Title: AIR3 (Subtilisin-like protease SBT5.3) in Arabidopsis thaliana

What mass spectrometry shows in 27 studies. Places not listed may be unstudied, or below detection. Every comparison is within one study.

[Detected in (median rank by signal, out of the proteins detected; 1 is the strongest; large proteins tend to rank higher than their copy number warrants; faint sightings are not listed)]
- shoot; rank 1200 of 5000 (2 studies, 770 to 1700)
- root; rank 2500 of 7100 (4 studies, 840 to 4000)
- whole plant; rank 2400 of 4600 (3 studies, 2100 to 3100)
- rosette; rank 2400 of 4600 (2 studies, 1100 to 3700)
- seedling; rank 2700 of 5200 (8 studies, middle half 2200 to 3700)

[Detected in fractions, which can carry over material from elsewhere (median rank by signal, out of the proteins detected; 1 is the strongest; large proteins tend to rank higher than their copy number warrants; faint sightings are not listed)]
- leaf, cell wall; rank 130 of 2300 (1 study)
- root, plasma membrane; rank 1300 of 4800 (1 study)

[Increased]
- pNHP1 line vs wild type [leaves of 28-day-old Arabidopsis thaliana plants]: 2.3-fold (n=3)
- gnat7 knockout vs wild type [rosette leaves of 7-week-old Arabidopsis thaliana Col-0 plants grown in short days]: 1.5-fold (n=4)
- imbibed (48 h) vs after-ripened seeds, monosomal fraction [seeds of Arabidopsis thaliana accession Col-0]: 5.9-fold (n=3)
- 150 mM NaCl for 2 days vs untreated, in Col-0 [seedlings of Arabidopsis thaliana Col-0]: quantified only in Col-0 salt (n=3)

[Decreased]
- cold acclimation vs non-acclimated [apoplastic cell wall-associated proteins extracted with CaCl2 from rosettes of Arabidopsis thaliana accession Col-0]: 1.7-fold (n=4)
- nitrogen starvation vs control with nitrogen, in atg7 knockout [Arabidopsis thaliana plants]: 5-fold (n=4)

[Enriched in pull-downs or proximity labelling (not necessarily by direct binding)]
- SPL-GFP anti-GFP pull-down vs input [anti-GFP pull-downs from nuclear extracts of induced inflorescences of Arabidopsis thaliana pSPL:SPL-GFP pAP1:AP1-GR ap1 cal plants at 9 days after induction vs nuclear extracts of induced inflorescences of Arabidopsis thaliana pSPL:SPL-GFP pAP1:AP1-GR ap1 cal plants at 9 days after induction]: 3.7-fold (n=4)
- AtGRP7 RNA bait pull-down vs empty beads [AtGRP7 RNA-bait pull-downs from nuclear protein extract of Arabidopsis thaliana seedlings vs empty-bead pull-downs from nuclear protein extract of Arabidopsis thaliana seedlings]: 4.1-fold (n=4)
- pri-miR159a stem-loop RNA pull-down vs empty beads [streptavidin bead pull-downs of nucleoplasmic extracts from aerial parts of 14-day-old Arabidopsis thaliana Col-0 plants]: 7.2-fold (n=4)